== Intraflagellar transport complex B protein 46 C terminal-domain-containing protein (TCDM_01418) in Trypanosoma cruzi ==

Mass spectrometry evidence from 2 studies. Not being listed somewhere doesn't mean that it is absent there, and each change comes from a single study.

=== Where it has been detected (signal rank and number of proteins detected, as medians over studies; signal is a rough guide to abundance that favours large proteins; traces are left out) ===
  cultured cells (Trypanosoma cruzi with Rattus norvegicus); rank 1100 of 3100 (1 study)
  cultured cells; rank 1400 of 3400 (2 studies, 990 to 1900)

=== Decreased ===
  cell-derived trypomastigotes vs epimastigotes, in Trypanosoma cruzi Sylvio X10 cell culture-derived trypomastigotes from infected H9-C2 cardiomyocyte cultures vs Trypanosoma cruzi Sylvio X10 epimastigotes from axenic culture: 1.7× (n=4)